## Mus musculus E3 ubiquitin-protein ligase RNF8 (Rnf8)

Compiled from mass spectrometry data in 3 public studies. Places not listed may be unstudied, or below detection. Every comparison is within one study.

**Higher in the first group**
- sorted male germ cells from mouse testis; early pachytene vs zygotene spermatocytes: quantified only in Early pachytene (n=3)
- testes of adult mice; Mov10l1 conditional knockout vs littermate control: 8.9x (n=5)

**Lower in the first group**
- mouse embryonic fibroblasts and early iPSC colonies during reprogramming with Yamanaka factors; CYLD-deficient vs wild-type, day 3 of reprogramming: 2.3x (n=3)
- sorted male germ cells from mouse testis; zygotene vs leptotene spermatocytes: quantified only in Leptotene (n=3)
- sorted male germ cells from mouse testis; early diplotene vs late pachytene spermatocytes: 1.9x (n=3)